# trmA (tRNA/tmRNA (uracil-C(5))-methyltransferase) in Pseudomonas putida

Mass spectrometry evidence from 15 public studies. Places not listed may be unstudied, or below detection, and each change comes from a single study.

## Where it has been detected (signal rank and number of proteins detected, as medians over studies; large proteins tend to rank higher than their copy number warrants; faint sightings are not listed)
• cultured cells | no. 910 of 2000 (15 studies, middle half 830 to 1100)

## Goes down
• isoprenol vs no isoprenol [Pseudomonas putida KT2440 strain HGL0640 cultured in M9 glucose medium]: 1.7× (n=3)
• CRISPRi of PP_0813, PP_0814, PP_1769 vs control strain [Pseudomonas putida KT2440 isoprenol-producing CRISPRi strains]: 2.1× (n=3)
• 0.2 mM NaF vs no NaF in crcB deletion [Pseudomonas putida KT2440 cells in early exponential growth]: 1.8× (n=3)